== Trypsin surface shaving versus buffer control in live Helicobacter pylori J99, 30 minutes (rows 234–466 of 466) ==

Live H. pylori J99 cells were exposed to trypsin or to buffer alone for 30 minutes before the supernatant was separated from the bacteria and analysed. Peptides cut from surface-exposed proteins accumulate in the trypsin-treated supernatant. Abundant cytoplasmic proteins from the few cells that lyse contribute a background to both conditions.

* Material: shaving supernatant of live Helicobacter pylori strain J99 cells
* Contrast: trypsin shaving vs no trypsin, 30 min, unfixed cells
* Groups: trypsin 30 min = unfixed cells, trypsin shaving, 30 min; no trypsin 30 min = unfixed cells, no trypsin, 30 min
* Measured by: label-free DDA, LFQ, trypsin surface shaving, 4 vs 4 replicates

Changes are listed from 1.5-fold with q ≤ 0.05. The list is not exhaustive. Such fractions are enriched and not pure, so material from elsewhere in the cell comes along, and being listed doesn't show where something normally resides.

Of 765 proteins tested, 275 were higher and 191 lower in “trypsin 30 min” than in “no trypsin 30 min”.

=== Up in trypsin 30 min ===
gene_name	accession	name	fold_change	replicates_agreeing
feoB	Q9ZLF3	Fe(2+) transporter FeoB	5x	4/4
rpmA	Q9ZMD8	Large ribosomal subunit protein bL27	5x	4/4
lpp20	P0A0V1	LPP20 lipoprotein	4.9x	4/4
rplA	Q9ZK21	Large ribosomal subunit protein uL1	4.9x	4/4
hsdM_3	Q9ZJ91	site-specific DNA-methyltransferase (adenine-specific)	4.8x	4/4
der	Q9ZL09	GTPase Der	4.8x	4/4
fliM	Q9ZM30	Flagellar motor switch protein FliM	4.7x	4/4
hsdS_3a	Q9ZJ92	TYPE I RESTRICTION ENZYME (SPECIFICITY SUBUNIT)	4.7x	4/4
hyaB	Q9ZLK4	Hydrogenase, large subunit	4.7x	4/4
hsdM_2	Q9ZKZ6	site-specific DNA-methyltransferase (adenine-specific)	4.6x	4/4
rplU	Q9ZMD9	Large ribosomal subunit protein bL21	4.6x	4/4
jhp_0270	Q9ZMF0	Putative methylthiotransferase jhp_0270	4.6x	4/4
tatB	Q9ZM58	Sec-independent protein translocase protein TatB	4.5x	3/3
mnmE	Q9ZJG6	tRNA modification GTPase MnmE	4.5x	4/4
fliI	Q9ZJJ3	Flagellum-specific ATP synthase	4.5x	4/4
rpsM	Q9ZJT2	Small ribosomal subunit protein uS13	4.4x	4/4
mrp	Q9ZMM5	Iron-sulfur cluster carrier protein	4.4x	4/4
rpsI	P66638	Small ribosomal subunit protein uS9	4.3x	4/4
rpoD	Q9ZMY3	RNA polymerase sigma factor RpoD	4.3x	4/4
nuoC	Q9ZJW5	NADH-quinone oxidoreductase	4.2x	4/4
jhp_0728	Q9ZL52	Putative	4.1x	4/4
hopB	Q9ZKT6	Outer membrane protein/porin	4x	2/2
topA	Q9ZMV7	DNA topoisomerase 1	3.8x	4/4
rpoBC	Q9ZK23	Bifunctional DNA-directed RNA polymerase subunit beta-beta'	3.7x	4/4
queC	Q9ZLJ7	7-cyano-7-deazaguanine synthase	3.7x	4/4
nuoI	Q9ZJV9	NADH-quinone oxidoreductase subunit I	3.7x	4/4
rpsD	Q9ZJT4	Small ribosomal subunit protein uS4	3.7x	4/4
plsX	Q9ZMN1	Phosphate acyltransferase	3.6x	4/4
nuoD	Q9ZJW4	NADH-quinone oxidoreductase subunit D	3.5x	4/4
rpsR	P66460	Small ribosomal subunit protein bS18	3.5x	4/4
aspS	Q9ZLL9	Aspartate--tRNA(Asp/Asn) ligase	3.4x	4/4
clpX	Q9ZJL8	ATP-dependent Clp protease ATP-binding subunit ClpX	3.4x	4/4
hyaA	Q9ZLK5	Hydrogenase, small subunit	3.4x	4/4
parB	Q9ZK75	Probable chromosome-partitioning protein ParB	3.4x	4/4
rppH	Q9ZJZ8	RNA pyrophosphohydrolase	3.4x	3/3
alaS	Q9ZJY5	Alanine--tRNA ligase	3.3x	4/4
nuoG	Q9ZJW1	NADH oxidoreductase I	3.3x	4/4
cagM	Q9ZLU1	Cag island protein	3.3x	4/4
rplC	Q9ZJR4	Large ribosomal subunit protein uL3	3.3x	4/4
jhp_0305	Q9ZMB6	Putative	3.2x	4/4
jhp_0399	Q9ZM24	TRANSCRIPTIONAL REGULATOR	3.2x	4/4
jhp_0572	Q9ZLK7	Putative	3.2x	4/4
hslU	Q9ZLW1	ATP-dependent protease ATPase subunit HslU	3.2x	4/4
murC	Q9ZLL2	UDP-N-acetylmuramate--L-alanine ligase	3.2x	4/4
ispG	Q9ZLL0	4-hydroxy-3-methylbut-2-en-1-yl diphosphate synthase (flavodoxin)	3x	4/4
carB	Q9ZKT2	Carbamoyl phosphate synthase large chain	2.9x	4/4
tolB	Q9ZK86	Tol-Pal system protein TolB	2.9x	4/4
pyrD	Q9ZM11	Dihydroorotate dehydrogenase (quinone)	2.9x	4/4
jhp_1344	Q9ZJG7	Putative	2.9x	4/4
jhp_0870	Q9ZKR5	Outer membrane protein	2.9x	4/4
jhp_0153	Q9ZMR5	Putative	2.9x	4/4
glcD	Q9ZLW7	Glycolate oxidase	2.9x	4/4
rpsJ	P66329	Small ribosomal subunit protein uS10	2.9x	4/4
dld	Q9ZK04	D-lactate dehydrogenase (cytochrome)	2.8x	4/4
pgk	Q9ZJP1	Phosphoglycerate kinase	2.8x	4/4
jhp_0812	Q9ZKX2	Putative	2.8x	4/4
jhp_0109	Q9ZMV6	UPF0026 protein jhp_0109	2.7x	4/4
jhp_0976	Q9ZKG0	AMINOTRANSFERASE	2.7x	4/4
rplE	Q9ZJS4	Large ribosomal subunit protein uL5	2.7x	4/4
ubiE	Q9ZJD6	Demethylmenaquinone methyltransferase	2.7x	4/4
rho	Q9ZLS9	Transcription termination factor Rho	2.7x	4/4
rpsG	P66610	Small ribosomal subunit protein uS7	2.6x	4/4
hpaA	Q9ZL47	Neuraminyllactose-binding hemagglutinin	2.6x	4/4
rpsP	Q9ZK63	Small ribosomal subunit protein bS16	2.6x	2/2
tyrS	Q9ZL69	Tyrosine--tRNA ligase	2.6x	4/4
rplO	Q9ZJS8	Large ribosomal subunit protein uL15	2.6x	4/4
gyrA	Q9ZLD9	DNA gyrase subunit A	2.6x	4/4
cagA	Q9ZLT1	Cytotoxicity-associated immunodominant antigen	2.6x	4/4
rplF	Q9ZJS6	Large ribosomal subunit protein uL6	2.5x	4/4
cheW	Q9ZKE8	Histidine kinase-MCP coupling protein	2.5x	4/4
valS	Q9ZK61	Valine--tRNA ligase	2.5x	4/4
hisS	Q9ZK27	Histidine--tRNA ligase	2.5x	4/4
ftsZ	Q9ZKM2	Cell division protein FtsZ	2.4x	4/4
rimO	Q9ZLA9	Ribosomal protein uS12 methylthiotransferase RimO	2.4x	4/4
dnaB	Q9ZJM5	Replicative DNA helicase DnaB	2.4x	4/4
rplB	Q9ZJR6	Large ribosomal subunit protein uL2	2.4x	4/4
iscS	Q9ZML2	Cysteine desulfurase IscS	2.4x	4/4
dnaJ_1	Q9ZM23	Co-chaperone with DnaK	2.3x	4/4
jhp_0985	Q9ZKF3	Uncharacterized protein jhp_0985	2.3x	4/4
mqnD	Q9ZMS8	1,4-dihydroxy-6-naphtoate synthase	2.3x	4/4
tuf	Q9ZK19	Elongation factor Tu	2.3x	4/4
bioB	Q9ZJK8	Biotin synthase	2.3x	4/4
infC	Q9ZMV2	Translation initiation factor IF-3	2.3x	4/4
infA	P65109	Translation initiation factor IF-1	2.3x	4/4
prc	Q9ZJN6	CARBOXYL-TERMINAL PROTEASE	2.3x	4/4
mqnE	Q9ZLI0	Aminodeoxyfutalosine synthase	2.2x	4/4
nusA	Q9ZJA6	Transcription termination/antitermination protein NusA	2.2x	4/4
htpG	Q9ZMM2	Chaperone protein HtpG	2.2x	4/4
jhp_0933	Q9ZKK2	Putative	2.2x	4/4
orf12	Q9ZLV1	Cag island protein	2.1x	4/4
fur	Q9ZM26	Ferric uptake regulation protein	2.1x	4/4
jhp_0394	Q9ZM29	Flagellar motor switch protein FliN	2.1x	4/4
jhp_0152	Q9ZMR6	TRANSCRIPTIONAL REGULATOR	2.1x	4/4
rpoA	Q9ZJT5	DNA-directed RNA polymerase subunit alpha	2.1x	4/4
folD	Q9ZLQ4	Bifunctional protein FolD	2.1x	4/4
jhp_0172	Q9ZMP6	Putative	2.1x	4/4
rsmA	Q9ZJI7	Ribosomal RNA small subunit methyltransferase A	2.1x	4/4
recA	Q9ZMS7	Protein RecA	2.1x	4/4
virB11_1	Q9ZLV2	Cag island protein, DNA transfer protein	2x	4/4
ychF	Q9ZLR2	Ribosome-binding ATPase YchF	2x	4/4
jhp_0604	Q9ZLH5	Putative	2x	4/4
folK	Q9ZM35	2-amino-4-hydroxy-6-hydroxymethyldihydropteridine pyrophosphokinase	2x	2/2
cheA	Q9ZKE9	histidine kinase	2x	4/4
ureG	Q9ZMZ7	Urease accessory protein UreG	2x	4/4
jhp_0662	Q9ZLB8	Outer membrane protein	2x	4/4
fcl	Q9ZN21	GDP-L-fucose synthase	2x	4/4
jhp_1494	Q9ZJ24	UPF0174 protein jhp_1494	1.9x	4/4
clpA	Q9ZN31	Chaperone protein ClpB	1.9x	4/4
jhp_1364	Q9ZJE8	TYPE II RESTRICTION ENZYME	1.9x	4/4
putA	Q9ZN12	L-glutamate gamma-semialdehyde dehydrogenase	1.9x	4/4
pyrG	Q9ZM99	CTP synthase	1.9x	4/4
jhp_1157	Q9ZJZ0	Putative	1.9x	4/4
rplR	Q9ZJS7	Large ribosomal subunit protein uL18	1.8x	4/4
dadA	Q9ZKQ7	D-amino acid dehydrogenase	1.8x	4/4
jhp_0668	Q9ZLB2	Putative	1.8x	4/4
hsdR_3	Q9ZJ90	Type I restriction enzyme endonuclease subunit	1.8x	4/4
JHP1365	Q9ZJE7	site-specific DNA-methyltransferase (adenine-specific)	1.8x	4/4
purB	Q9ZKA2	Adenylosuccinate lyase	1.8x	4/4
recN	Q9ZJ80	DNA repair protein RecN	1.8x	4/4
mqnC	Q9ZLH8	Cyclic dehypoxanthine futalosine synthase	1.8x	4/4
pdxJ	Q9ZJ29	Pyridoxine 5'-phosphate synthase	1.8x	4/4
jhp_0869	Q9ZKR6	Putative	1.8x	4/4
ribB	Q9ZL40	3,4-dihydroxy-2-butanone 4-phosphate synthase	1.7x	4/4
cagF	Q9ZLT5	Cag island protein	1.7x	4/4
lysS	Q9ZMP8	Lysine--tRNA ligase	1.7x	4/4
hldE	Q9ZKZ0	Bifunctional protein HldE	1.7x	4/4
jhp_0720	Q9ZL60	Putative	1.7x	4/4
jhp_1419	P64666	Uncharacterized protein jhp_1419	1.6x	4/4
obg	Q9ZMD3	GTPase Obg	1.6x	4/4
dxs	Q9ZM94	1-deoxy-D-xylulose-5-phosphate synthase	1.6x	4/4
coaD	Q9ZJE4	Phosphopantetheine adenylyltransferase	1.6x	4/4
frdB	Q9ZMP1	Fumarate reductase iron-sulfur subunit	1.6x	4/4
mnmG	Q9ZML9	tRNA uridine 5-carboxymethylaminomethyl modification enzyme MnmG	1.6x	4/4
jhp_0403	Q9ZM20	TRANSCRIPTIONAL REGULATOR	1.5x	4/4
nadA	Q9ZJN1	Quinolinate synthase	1.5x	4/4
jhp_0710	Q9ZL70	Putative	1.5x	4/4
tyrA	Q9ZJL2	prephenate dehydrogenase	1.5x	4/4

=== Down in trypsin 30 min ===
gene	accession	protein_name	fold_change	replicates_agreeing
trxA	P66929	Thioredoxin	2x	4/4
thl	Q9ZLE2	ACETYL-COA ACETYLTRANSFERASE	2x	4/4
aroB	Q9ZMF2	3-dehydroquinate synthase	2x	4/4
jhp_1351	Q9ZJG1	THIOREDOXIN	2x	4/4
jhp_0960	Q9ZKH6	UPF0150 protein jhp_0960	2x	3/3
greA	P64276	Transcription elongation factor GreA	2x	4/4
katA	Q9ZKX5	Catalase	2x	4/4
ahpC	P56876	Alkyl hydroperoxide reductase C	2x	4/4
trpB	Q9ZJU9	Tryptophan synthase beta chain	2x	4/4
frr	Q9ZJX1	Ribosome-recycling factor	2x	4/4
amiE	Q9ZME1	Aliphatic amidase	1.9x	4/4
pgl	Q9ZKB1	6-phosphogluconolactonase	1.9x	4/4
ansA	Q9ZLB9	Probable L-asparaginase	1.9x	4/4
jhp_0031	Q9ZN29	Nucleoid-associated protein jhp_0031	1.9x	4/4
jhp_1161	Q9ZJY6	Nucleoside triphosphate pyrophosphatase	1.9x	4/4
hemB	Q9ZMR8	Delta-aminolevulinic acid dehydratase	1.9x	4/4
ubiX	Q9ZJE3	Flavin prenyltransferase UbiX	1.9x	4/4
hslV	Q9ZLW2	ATP-dependent protease subunit HslV	1.9x	4/4
jhp_0149	Q9ZMR9	Probable transcriptional regulatory protein jhp_0149	1.9x	4/4
ureB	P69997	Urease subunit beta	1.9x	4/4
nspC	Q9ZN41	Carboxynorspermidine/carboxyspermidine decarboxylase	1.9x	4/4
jhp_0447	Q9ZLX9	Uncharacterized protein jhp_0447	1.9x	3/3
grpE	Q9ZMW3	Protein GrpE	1.9x	4/4
rplI	Q9ZLW3	Large ribosomal subunit protein bL9	1.9x	4/4
jhp_0844	Q9ZKU1	FLAGELLAR BASAL-BODY/ROD/HOOKPROTEIN	1.9x	3/3
amiF	Q9ZJY8	Formamidase	1.9x	4/4
ileS	Q9ZJJ1	Isoleucine--tRNA ligase	1.9x	4/4
jhp_0673	Q9ZLA7	Uncharacterized aminotransferase jhp_0673	1.9x	4/4
jhp_0411	Q9ZM12	ZINC PROTEASE	1.9x	4/4
glmU	Q9ZLF6	Bifunctional protein GlmU	1.8x	4/4
metB	Q9ZMW7	Cystathionine gamma-synthase	1.8x	4/4
panC	Q9ZN52	Pantothenate synthetase	1.8x	4/4
trxB_2	Q9ZK51	THIOREDOXIN REDUCTASE	1.8x	4/4
aroC	Q9ZLH1	Chorismate synthase	1.8x	4/4
gpmI	Q9ZKM7	2,3-bisphosphoglycerate-independent phosphoglycerate mutase	1.8x	4/4
tpx	Q9ZKE7	Thiol peroxidase	1.8x	4/4
scoA	Q9ZLE3	Succinyl-CoA:3-ketoacid coenzyme A transferase subunit A	1.8x	4/4
guaB	Q9ZL14	Inosine-5'-monophosphate dehydrogenase	1.8x	4/4
pcrA	Q9ZJ69	DNA 3'-5' helicase	1.8x	4/4
jhp_0204	Q9ZML4	Putative	1.8x	4/4
jhp_0973	Q9ZKG3	Putative	1.8x	4/4
leuS	Q9ZJ63	Leucine--tRNA ligase	1.8x	4/4
cheY1	Q9ZM64	Chemotaxis protein CheY1	1.8x	4/4
ddl	Q9ZLA5	D-alanine--D-alanine ligase	1.8x	4/4
hcpE	Q9ZMJ9	Putative beta-lactamase HcpE	1.8x	4/4
gltX2	Q9ZLJ1	GlutamylGlutaminyl-tRNA synthetase	1.8x	4/4
pheS	Q9ZKF9	Phenylalanine--tRNA ligase alpha subunit	1.8x	4/4
jhp_0346	Q9ZM76	Putative	1.7x	4/4
rpmC	Q9ZJS1	Large ribosomal subunit protein uL29	1.7x	4/4
jhp_0290	Q9ZMD1	Putative	1.7x	4/4
eda	Q9ZKB4	2-dehydro-3-deoxy-phosphogluconate aldolase	1.7x	4/4
jhp_0316	Q9ZMA6	Putative	1.7x	4/4
jhp_1030	Q9ZKA9	ZINC-DEPENDENT ALCOHOL DEHYDROGENASE	1.7x	4/4
ftnA	Q9ZLI1	Bacterial non-heme ferritin	1.7x	4/4
vdlD	P0A0Q8	Protein VdlD	1.7x	4/4
jhp_0907	Q9ZKM8	Putative	1.7x	4/4
jhp_0467	Q9ZLV9	Putative	1.7x	4/4
fabI	Q9ZMN7	Enoyl-[acyl-carrier-protein] reductase [NADH] FabI	1.7x	4/4
rplY	Q9ZJC4	Large ribosomal subunit protein bL25	1.7x	4/4
pepF	Q9ZM03	OLIGOPEPTIDASE	1.7x	4/4
dapD	Q9ZLK9	2,3,4,5-TETRAHYDROPYRIDINE-2-CARBOXYLATE N-SUCCINYLTRANSFERASE	1.7x	4/4
fliD	Q9ZL91	Flagellar hook-associated protein 2	1.7x	4/4
guaA	Q9ZKG4	GMP synthase [glutamine-hydrolyzing]	1.7x	4/4
cysM	Q9ZMW6	Cysteine synthase	1.7x	4/4
guaC	Q9ZKZ2	GMP reductase	1.7x	4/4
jhp_0041	Q9ZN19	Carbamoyltransferase	1.6x	4/4
pyrC'	Q9ZMG9	Probable dihydroorotase-like protein	1.6x	4/4
jhp_0977	P64383	Uncharacterized HIT-like protein jhp_0977	1.6x	4/4
gmhD	Q9ZKY9	ADP-L-GLYCERO-D-MANNOHEPTOSE-6-EPIMERASE	1.6x	4/4
jhp_0336	Q9ZM86	Putative	1.6x	4/4
rsfS	Q9ZJJ8	Ribosomal silencing factor RsfS	1.6x	4/4
ald	Q9ZJ86	Alanine dehydrogenase 1	1.6x	4/4
trpA	Q9ZJV0	Tryptophan synthase alpha chain	1.6x	4/4
rplL	P56875	Large ribosomal subunit protein bL12	1.6x	4/4
rimM	Q9ZK65	Ribosome maturation factor RimM	1.6x	4/4
clpP	Q9ZL50	ATP-dependent Clp protease proteolytic subunit	1.6x	4/4
rplK	P66053	Large ribosomal subunit protein uL11	1.6x	4/4
efp	Q9ZMQ5	Elongation factor P	1.6x	4/4
jhp_0971	Q9ZKG5	Neuraminyllactose-binding hemagglutinin	1.6x	4/4
msrAB	Q9ZMK8	Peptide methionine sulfoxide reductase MsrA/MsrB	1.6x	4/4
jhp_0631	Q9ZLE9	Putative	1.6x	4/4
jhp_0755	Q9ZL26	Putative	1.6x	4/4
fumC	Q9ZJQ9	Fumarate hydratase class II	1.6x	4/4
aspA	Q9ZLI5	Aspartate ammonia-lyase	1.6x	4/4
rpsU	Q9ZLR9	Small ribosomal subunit protein bS21	1.5x	4/4
ureA	Q9ZMZ4	Urease subunit alpha	1.5x	4/4
hemE	Q9ZLM8	Uroporphyrinogen decarboxylase	1.5x	4/4
hup	Q9ZL08	DNA-binding protein HU	1.5x	4/4
lolA	Q9ZL58	Outer-membrane lipoprotein carrier protein	1.5x	4/4
rpe	Q9ZJ75	Ribulose-phosphate 3-epimerase	1.5x	4/4
jhp_0161	Q9ZMQ7	Putative peptidyl-prolyl cis-trans isomerase jhp_0161	1.5x	4/4
map	Q9ZJT0	Methionine aminopeptidase	1.5x	4/4
jhp_0295	Q9ZMC6	Putative	1.5x	4/4
asd	Q9ZK28	Aspartate-semialdehyde dehydrogenase	1.5x	4/4
selA	Q9ZJA7	L-seryl-tRNA(Sec) selenium transferase	1.5x	4/4
queD	Q9ZKR8	6-carboxy-5,6,7,8-tetrahydropterin synthase	1.5x	3/3